# Mboat2 Membrane-bound glycerophospholipid O-acyltransferase 2 in Rattus norvegicus

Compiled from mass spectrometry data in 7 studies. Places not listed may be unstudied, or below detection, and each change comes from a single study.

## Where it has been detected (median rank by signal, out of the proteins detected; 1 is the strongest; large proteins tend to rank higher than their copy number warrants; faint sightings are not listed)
prostate; no. 2000 of 3900 (1 study)
spinal cord; no. 3500 of 6000 (2 studies, 2800 to 4300)
INS-1E cells; no. 4900 of 10000 (1 study)
neurointermediate lobe of pituitary; no. 4300 of 7400 (2 studies, 4200 to 4500)

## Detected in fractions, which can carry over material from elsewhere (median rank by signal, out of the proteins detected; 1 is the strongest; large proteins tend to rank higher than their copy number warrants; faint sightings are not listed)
INS-1E cells, membranes; no. 2600 of 9300 (1 study)

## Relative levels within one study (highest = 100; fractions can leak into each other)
fractions of INS-1E cells: membranes 100, whole 35, nucleus 20, cytoplasm 3

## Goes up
1 day of differentiation vs undifferentiated myoblasts, in membrane-enriched fraction of rat L6 myoblast cell line differentiated into myotubes: 1.5x (n=3)
3 days of differentiation vs undifferentiated myoblasts, in membrane-enriched fraction of rat L6 myoblast cell line differentiated into myotubes: 1.8x (n=3)
7-day myotubes vs undifferentiated myoblasts, in membrane-enriched fraction of rat L6 myoblast cell line differentiated into myotubes: 1.6x (n=3)

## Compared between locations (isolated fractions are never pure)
cytoplasm vs total lysate, in Rattus norvegicus INS-1E cells: 18x lower (n=3)
membrane fraction vs total lysate, in Rattus norvegicus INS-1E cells: 2.3x higher (n=3)
nucleus vs total lysate, in Rattus norvegicus INS-1E cells: 1.8x lower (n=3)